Title: Akkermansia muciniphila Amuc_1863 (Single-stranded DNA-binding protein)

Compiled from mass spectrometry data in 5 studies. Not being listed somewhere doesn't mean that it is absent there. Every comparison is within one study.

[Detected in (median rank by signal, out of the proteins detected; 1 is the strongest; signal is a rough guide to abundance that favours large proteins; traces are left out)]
• cultured cells | no. 200 of 710 (3 studies, 170 to 400)
• feces (Mus musculus with Bacteroides caecimuris with Akkermansia muciniphila) | no. 860 of 3900 (1 study)

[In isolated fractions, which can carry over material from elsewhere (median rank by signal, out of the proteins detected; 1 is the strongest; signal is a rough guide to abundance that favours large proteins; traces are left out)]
• cultured cells, EV-free supernatant | no. 250 of 1000 (1 study)

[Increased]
• feces of gnotobiotic mice colonized with Bacteroides caecimuris | added Akkermansia muciniphila vs Bacteroides caecimuris alone, in control mice | quantified only in wild type, +Akkermansia (n=6)
• feces of gnotobiotic mice colonized with Bacteroides caecimuris | added Akkermansia muciniphila vs Bacteroides caecimuris alone, in Hsp60-deleted mice | quantified only in Hsp60 deletion, +Akkermansia (n=6)

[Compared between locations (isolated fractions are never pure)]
• secreted fractions of Akkermansia muciniphila culture medium | extracellular vesicles vs EV-free supernatant | 38-fold lower (n=3)